**Drosophila melanogaster Mes2 (Mesoderm-expressed 2, isoform B)**

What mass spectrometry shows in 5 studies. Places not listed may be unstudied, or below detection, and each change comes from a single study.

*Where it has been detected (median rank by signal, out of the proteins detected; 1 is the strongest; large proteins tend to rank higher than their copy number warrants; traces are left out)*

S2R+ cells  no. 2900 of 4200 (1 study)

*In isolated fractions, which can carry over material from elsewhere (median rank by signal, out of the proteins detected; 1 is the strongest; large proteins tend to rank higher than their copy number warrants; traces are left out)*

L2-4 cells, final pellet  no. 950 of 3300 (1 study)
Kc167 cells, nucleus  no. 1000 of 3600 (1 study)

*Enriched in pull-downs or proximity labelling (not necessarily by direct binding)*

anti-dCoREST pull-down vs IgG control — anti-dCoREST pull-downs from nuclear extracts of Drosophila melanogaster S2 cells — 220-fold (n=4)
double-stranded ISD vs single-stranded ISD DNA — nucleic acid affinity pull-downs from lysates of Drosophila melanogaster S2 cells — quantified only in dsISD DNA (n=3)